== Proteins in serum-free conditioned medium of dog adipose-derived mesenchymal stem cells [1-385 of 771] ==

Mesenchymal stem cells were isolated from abdominal fat collected from healthy female dogs during routine spaying, then expanded in culture with fetal bovine serum. At passage 3 and again at passage 6, near-confluent cultures were rinsed and kept in serum-free low-glucose medium for 48 hours. The proteins released into this medium, their secretome, were precipitated and identified by mass spectrometry. This page pools both passages.

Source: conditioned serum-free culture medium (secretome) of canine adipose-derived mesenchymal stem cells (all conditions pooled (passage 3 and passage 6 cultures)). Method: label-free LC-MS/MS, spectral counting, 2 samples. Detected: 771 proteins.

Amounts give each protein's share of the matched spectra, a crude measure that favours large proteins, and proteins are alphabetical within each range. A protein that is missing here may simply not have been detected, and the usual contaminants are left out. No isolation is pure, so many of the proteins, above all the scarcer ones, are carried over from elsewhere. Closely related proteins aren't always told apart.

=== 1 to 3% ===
gene	protein name
A0A8C0LRY0	Collagen alpha-1(I) chain
AHNAK	AHNAK nucleoprotein
COL1A2	Collagen alpha-2(I) chain
COL3A1	Collagen type III alpha 1 chain
COL5A2	Collagen type V alpha 2 chain
FLNA	Filamin A
FLNB	Filamin B
FN1	Fibronectin
GSN	Gelsolin
HSPG2	Basement membrane-specific heparan sulfate proteoglycan core protein
PLEC	Plectin

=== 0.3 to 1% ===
gene	name
A0A8C0MCY8	Laminin subunit alpha-4
A0A8C0MQ26	Tropomyosin alpha-4 chain
A0A8C0P7S8	Fibrillar collagen NC1 domain-containing protein
ACTB	Actin, cytoplasmic 1
ACTN1	F-actin cross-linking protein
ACTN4	Actinin alpha 4
AEBP1	Adipocyte enhancer-binding protein 1
ALDOA	Fructose-bisphosphate aldolase
APOE	Apolipoprotein E
C3	Complement C3
COL12A1	Collagen alpha-1(XII) chain
COL6A1	Collagen type VI alpha 1 chain
COL6A2	Collagen alpha-2(VI) chain
DCN	Decorin
DPYSL3	Dihydropyrimidinase like 3
EEF2	Elongation factor 2
ENO1	phosphopyruvate hydratase
FBLN2	Fibulin-2
FBN1	Fibrillin-1
FLNC	Filamin C
HSP90AA1	Heat shock protein 90 alpha family class A member 1
HSPA5	Endoplasmic reticulum chaperone BIP
LAMA2	Laminin subunit alpha-2
LAMB1	Laminin subunit beta-1
LAMC1	Laminin subunit gamma-1
LDHA	L-lactate dehydrogenase
LGALS3	Galectin-3
LMNA	Prelamin-A/C
LOC119873859	Heat shock cognate 71 kDa protein
LTBP2	Latent-transforming growth factor beta-binding protein 2
LUM	Lumican
MMP2	72 kDa type IV collagenase
MSN	Moesin
MYH9	Myosin-9
NID1	Nidogen-1
P4HB	Protein disulfide-isomerase
PDIA3	Protein disulfide-isomerase
PKM	Multifunctional fusion protein
PLS3	Plastin-3
PPIB	Peptidyl-prolyl cis-trans isomerase
PSAP	Prosaposin
RRBP1	Ribosome-binding protein 1
SERPINE1	Plasminogen activator inhibitor 1
SERPINF1	Serpin family F member 1
SERPINH1	Serpin H1
SPARC	SPARC
SPTAN1	Spectrin alpha chain, non-erythrocytic 1
SPTBN1	Spectrin beta chain
TAGLN	Transgelin
TAGLN2	Transgelin
THBS1	Thrombospondin-1
THBS2	Thrombospondin-2
TLN1	Talin 1
TNC	Tenascin
TPI1	Triosephosphate isomerase
TPM4	Ras-related protein SEC4
VCL	Vinculin
VCP	Transitional endoplasmic reticulum ATPase
VIM	Vimentin

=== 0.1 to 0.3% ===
gene or accession	protein name
A0A8C0LX68	Rab GDP dissociation inhibitor
A0A8C0M8G0	Annexin
A0A8C0MLZ0	Caldesmon 1
A0A8C0N036	NAD(P)H dehydrogenase [quinone] 1
A0A8C0N3K8	RNA-binding S4 domain-containing protein
A0A8C0N3R9	Thioredoxin
A0A8C0NCM2	Fascin
A0A8C0NDP7	Superoxide dismutase
A0A8C0NJL7	Vitamin K-dependent protein S
A0A8C0NWG6	H15 domain-containing protein
A0A8C0Q310	Milk fat globule EGF and factor V/VIII domain containing
A0A8C0QCW8	Macrophage-capping protein
A0A8C0QJS6	Galectin
A0A8C0QRT5	Periostin
A0A8C0RFE5	Laminin G domain-containing protein
A0A8C0RP51	Fibronectin
A0A8C0RZ90	Transforming growth factor beta receptor type 3
A0A8C0S217	Actin related protein 3
A0A8C0S8X9	Solute carrier family 29 member 1 (Augustine blood group)
A0A8C0Z4Z5	Complement C1r subcomponent
A0A8I3P1P3	Serpin domain-containing protein
A0A8I3RQX4	WD repeat-containing protein 1
AARS1	Alanine--tRNA ligase
ACTA1	Actin alpha 1, skeletal muscle
AKR1B1	Aldo-keto reductase family 1 member B1
ANXA1	Annexin
ANXA2	Annexin A2
AP2B1	AP complex subunit beta
ARHGDIA	Rho GDP-dissociation inhibitor 1
ARPC2	Arp2/3 complex 34 kDa subunit
ASNS	Asparagine synthetase [glutamine-hydrolyzing]
beta APP	Amyloid-beta A4 protein
BGN	Biglycan
C1S	Complement C1s subcomponent
C2	Complement C2
CALM1	Calmodulin 1
CALU	Calumenin
CAND1	Cullin associated and neddylation dissociated 1
CAP1	Adenylyl cyclase-associated protein
CAPN2	Calpain-2 catalytic subunit
CCT3	T-complex protein 1 subunit gamma
CCT4	T-complex protein 1 subunit delta
CCT5	T-complex protein 1 subunit epsilon
CCT6A	Chaperonin containing TCP1 subunit 6A
CCT8	T-complex protein 1 subunit theta
CD109	CD109 antigen
CD248	Endosialin
CFD	Complement factor D
CFL1	Cofilin 1
CKB	Creatine kinase B-type
CLEC3B	C-type lectin domain family 3 member B
CLTC	Clathrin heavy chain
CLU	Clusterin
COL4A2	Collagen type IV alpha 2 chain
COL6A3	Collagen alpha-3(VI) chain
CSRP1	Cysteine and glycine-rich protein 1
CSTB	Cystatin B
CTSB	Cathepsin B
CTSD	Cathepsin D
DPYSL2	Dihydropyrimidinase-related protein 2
ECM1	Extracellular matrix protein 1
EEF1D	Elongation factor 1-delta
EEF1G	Elongation factor 1-gamma
EFEMP1	EGF-containing fibulin-like extracellular matrix protein 1
EIF3A	Eukaryotic translation initiation factor 3 subunit A
EIF4A1	RNA helicase
EMILIN1	EMILIN-1
EMILIN2	EMILIN-2
ENPP2	Autotaxin
EZR	Ezrin
FABP3	Fatty acid binding protein 3
FBLN1	Fibulin-1
FKBP10	peptidylprolyl isomerase
FKBP3	peptidylprolyl isomerase
FSTL1	Follistatin-related protein 1
G6PD	Glucose-6-phosphate 1-dehydrogenase
GAPDH	Glyceraldehyde-3-phosphate dehydrogenase
GARS1	Glycine--tRNA ligase
GOLM1	Golgi membrane protein 1
GPI	Glucose-6-phosphate isomerase
GRN	Progranulin
H2AC19	Histone H2A
H2BC21	Histone H2B
HARS1	Histidine--tRNA ligase, cytoplasmic
HMGB1	High mobility group protein B1
HNRNPA1	Heteroous nuclear ribonucleoprotein A1
HNRNPA2B1	Heterogeneous nuclear ribonucleoproteins A2/B1
HNRNPC	RRM domain-containing protein
HNRNPK	Heterogeneous nuclear ribonucleoprotein K
HSP90B1	Endoplasmin
HSPA1	Heat shock 70 kDa protein 1
HSPA4	Heat shock 70 kDa protein 4
HTRA1	Serine protease HTRA1
IGFBP6	Insulin-like growth factor-binding protein 6
IGFBP7	Insulin-like growth factor-binding protein 7
ILF3	Interleukin enhancer binding factor 3
IQGAP1	Ras GTPase-activating-like protein IQGAP1
KARS1	Lysine--tRNA ligase
KPNB1	Importin subunit beta-1
LAMB2	Laminin subunit beta 2
LAP3	Cytosol aminopeptidase
LDHB	L-lactate dehydrogenase
LMNB1	Lamin B1
LOC100686432	Proteasome subunit alpha type
LOC100686930	T-complex protein 1 subunit beta
LOC102153873	Elongation factor 1-alpha
LOC119866377	Tubulin alpha chain
LOC119867697	Histone H4
LOC119868838	Septin-2
LOC119876513	T-complex protein 1 subunit eta
LOC608573	14-3-3 protein epsilon
LOC608750	Large ribosomal subunit protein uL18
LOXL2	Lysyl oxidase homolog
LRP1	Prolow-density lipoprotein receptor-related protein 1
LTA4H	Leukotriene A(4) hydrolase
LTBP1	Latent-transforming growth factor beta-binding protein 1
LTBP4	Latent transforming growth factor beta binding protein 4
MAP1B	Microtubule associated protein 1B
MAP4	Microtubule-associated protein
MDH1	Malate dehydrogenase 1
MYH1	Myosin-1
MYL6	Myosin light chain 6
NCL	Nucleolin
NME1	Nucleoside diphosphate kinase A
NME2	Nucleoside diphosphate kinase B
NPEPPS	Aminopeptidase
NPM1	Nucleophosmin
NUCB1	Nucleobindin-1
PAMR1	Inactive serine protease PAMR1
PCOLCE	Procollagen C-endopeptidase enhancer
PDCD6IP	Programmed cell death 6-interacting protein
PDIA4	Protein disulfide-isomerase A4
PDIA6	Protein disulfide-isomerase A6
PDLIM7	Drebrin
PEBP1	Phosphatidylethanolamine-binding protein 1
PFN1	Profilin
PGAM1	Phosphoglycerate mutase
PGD	6-phosphogluconate dehydrogenase, decarboxylating
PGK1	Phosphoglycerate kinase
PGM1	Phosphoglucomutase 1
PIR	Pirin
PNP	Purine nucleoside phosphorylase
PODN	Podocan
PRDX1	thioredoxin-dependent peroxiredoxin
PRDX6	Peroxiredoxin-6
PSAT1	Phosphoserine aminotransferase
PSMB5	Proteasome subunit beta
PTGR1	Prostaglandin reductase 1
PTK7	Inactive tyrosine-protein kinase 7
PXDN	Lactoperoxidase
QSOX1	Sulfhydryl oxidase
RACK1	Small ribosomal subunit protein RACK1
RAD23B	UV excision repair protein RAD23
RAN	GTP-binding nuclear protein Ran
RPL10A	Ribosomal protein
RPL12	Large ribosomal subunit protein uL11
RPS2	Small ribosomal subunit protein uS5
RPS3	Small ribosomal subunit protein uS3
RPS3A	Small ribosomal subunit protein eS1
RPS8	40S ribosomal protein S8
RPS9	Small ribosomal subunit protein uS4
SERBP1	SERPINE1 mRNA binding protein 1
SERPINB6	Serpin B6
SERPINE2	Serpin family E member 2
SERPING1	Serpin family G member 1
SVEP1	Sushi, von Willebrand factor type A, EGF and pentraxin domain-containing protein 1
TCP1	T-complex protein 1 subunit alpha
TGFBI	Transforming growth factor-beta-induced protein ig-h3
TIMP2	Metalloproteinase inhibitor 2
TKT	transketolase
TNXB	Tenascin XB
TPP1	Tripeptidyl-peptidase 1
TUBB4B	Tubulin beta chain
TXNRD1	Thioredoxin reductase 1, cytoplasmic
UBA1	Ubiquitin-like modifier-activating enzyme 1
UBA52	Ubiquitin-ribosomal protein eL40 fusion protein
UGP2	UTP--glucose-1-phosphate uridylyltransferase
VASN	Vasorin
VAT1	Synaptic vesicle membrane protein VAT-1 homolog
VCAN	Versican core protein
YWHAB	Tyrosine 3-monooxygenase/tryptophan 5-monooxygenase activation protein beta
YWHAZ	Tyrosine 3-monooxygenase/tryptophan 5-monooxygenase activation protein zeta
ZYX	Zyxin

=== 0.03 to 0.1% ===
gene	name
A0A8C0N3Z8	Plasma retinol-binding protein
A0A8C0P808	Peptidyl-prolyl cis-trans isomerase
A0A8C0PPA9	F-actin-capping protein subunit beta
A0A8C0Z1L4	PWWP domain-containing protein
A0A8I3N2Z7	Fatty acid synthase
A0A8I3S5X5	Peroxiredoxin-1
ABI3BP	ABI family member 3 binding protein
ACTR2	Actin-related protein 2
ADA	Adenosine deaminase
AHCY	Adenosylhomocysteinase
AK2	Adenylate kinase 2, mitochondrial
ANPEP	Aminopeptidase N
ARCN1	Coatomer subunit delta
ARPC1B	Actin related protein 2/3 complex subunit 1B
ASAH1	Acid ceramidase
BMP1	Metalloendopeptidase
CANT1	Galectin-3-binding protein
CARS1	Cysteine--tRNA ligase, cytoplasmic
CAST	Calpastatin
CCDC80	Coiled-coil domain-containing protein 80
CDH11	Cadherin 11
CDH2	Cadherin-2
CFL2	Cofilin 2
CHRDL1	Chordin like 1
CLIC4	Chloride intracellular channel protein
CLTA	Clathrin light chain
COL14A1	Collagen alpha-1(XIV) chain
COL4A1	Collagen type IV alpha 1 chain
COPB2	Coatomer subunit beta'
COPG1	Coatomer subunit gamma
CORO1C	Coronin
CSF1	Macrophage colony-stimulating factor 1
CYCS	Cytochrome c
DDB1	DNA damage-binding protein 1
DDX39B	Spliceosome RNA helicase DDX39B
DKK3	Dickkopf-related protein 3
EEA1	Early endosome antigen 1
EEF1B2	Elongation factor 1-beta
EFEMP2	EGF-containing fibulin-like extracellular matrix protein 2
EIF2S3	Eukaryotic translation initiation factor 2 subunit 3
EIF3H	Eukaryotic translation initiation factor 3 subunit H
EPRS1	Bifunctional glutamate/proline--tRNA ligase
FBLN5	Fibulin-5
FERMT2	FERM domain containing kindlin 2
FUBP1	Far upstream element-binding protein 1
GANAB	Neutral alpha-glucosidase AB
GDI1	Rab GDP dissociation inhibitor alpha
GNPDA1	Glucosamine-6-phosphate isomerase
GPC1	Glypican-1
GSTP1	Glutathione S-transferase
HEXB	Beta-hexosaminidase subunit beta
HNRNPUL2	Heterogeneous nuclear ribonucleoprotein U-like protein 2
HSPB1	Heat shock protein beta-1
HspD1	60 kDa heat shock protein, mitochondrial
IDH1	Isocitrate dehydrogenase
ILF2	Interleukin enhancer-binding factor 2
IMPA1	Inositol-1-monophosphatase
IPO5	Importin-5
ITIH5	Inter-alpha-trypsin inhibitor heavy chain 5
KTN1	Kinectin 1
LOC100856299	60S ribosomal protein L6
LOC106559170	Small ribosomal subunit protein uS2
LOC119864970	Insulin-like growth factor-binding protein 2
LOC119870527	Chloride intracellular channel protein
LOC119876004	Urokinase plasminogen activator surface receptor
LOC119877302	Syndecan binding protein
LOC119877428	Ferritin
LOC119877881	Histone H3
LOC119878057	RB binding protein 7, chromatin remodeling factor
LOC119881669	peptidylprolyl isomerase
LOC119881714	ST13 Hsp70 interacting protein
LOC119881719	Ubiquitin conjugating enzyme E2 V1
LOC479011	CSD domain-containing protein
LOC479600	Catenin beta interacting protein 1
LOC481722	C4a anaphylatoxin
LOC609748	10 kDa heat shock protein, mitochondrial
LOXL1	protein-lysine 6-oxidase
MAPK1	Mitogen-activated protein kinase
MARCKS	Myristoylated alanine-rich C-kinase substrate
MRC2	C-type mannose receptor 2
MVP	Major vault protein
MXRA8	Matrix remodeling-associated protein 8
MYL9	Myosin light chain 9
NAGA	Alpha-galactosidase
NUDC	Nuclear migration protein nudC
P4HA1	Prolyl 4-hydroxylase subunit alpha-1
PA2G4	Proliferation-associated protein 2G4
PABPC1	Polyadenylate-binding protein
PAFAH1B1	Platelet-activating factor acetylhydrolase IB subunit alpha
PCBP1	Poly(rC) binding protein 1
PLOD2	Procollagen-lysine,2-oxoglutarate 5-dioxygenase 2
PPIA	Peptidyl-prolyl cis-trans isomerase A
PRDX2	Peroxiredoxin-2
PSMA3	Proteasome subunit alpha type-3
PSMA7	Proteasome subunit alpha type
PSMB1	Proteasome subunit beta
PSMB6	Proteasome subunit beta
PSME1	Proteasome activator complex subunit 1
PTBP1	Polypyrimidine tract-binding protein 1
PTGFRN	Prostaglandin F2 receptor negative regulator
RAPGEFL1	Insulin-like growth factor-binding protein 4
RARRES2	Retinoic acid receptor responder protein 2
RDX	Radixin
RPL3	Large ribosomal subunit protein uL3
RPL4	Large ribosomal subunit protein uL4
RPL7	Large ribosomal subunit protein uL30
RPLP0	60S acidic ribosomal protein P0
RPLP2	Large ribosomal subunit protein P2
RPS11	Small ribosomal subunit protein uS17
RPS12	40S ribosomal protein S12
RPS6	40S ribosomal protein S6
RSU1	Ras suppressor protein 1
SEC23A	Protein transport protein SEC23
SEPTIN11	Septin 11
SET	SET nuclear proto-onco
SFPQ	Splicing factor proline and glutamine rich
SND1	Staphylococcal nuclease domain-containing protein
SOD3	Superoxide dismutase
SRSF1	Serine/arginine-rich splicing factor 1
STIP1	Stress-induced-phosphoprotein 1
TALDO1	Transaldolase
TFPI2	Tissue factor pathway inhibitor
TGFBR1	Collagen alpha-1(XV) chain
THOP1	Thimet oligopeptidase
TIMP1	Metalloproteinase inhibitor 1
TMOD2	Tropomodulin 2
TPT1	Translationally-controlled tumor protein
TWF1	Twinfilin-1
UCHL1	Ubiquitin carboxyl-terminal hydrolase
UGDH	UDP-glucose 6-dehydrogenase
WARS1	Tryptophan--tRNA ligase, cytoplasmic
YARS1	Tyrosine--tRNA ligase

The most abundant proteins are extracellular matrix components typical of stromal cells, including collagens I, III, V and XII, fibronectin, fibrillin-1, decorin, lumican and the collagenase MMP2. Many intracellular proteins also rank high, such as filamins, plectin, AHNAK, actin and heat shock proteins, so part of the signal likely comes from damaged cells or vesicles rather than classical secretion. Traces of the serum used during expansion could persist despite rinsing.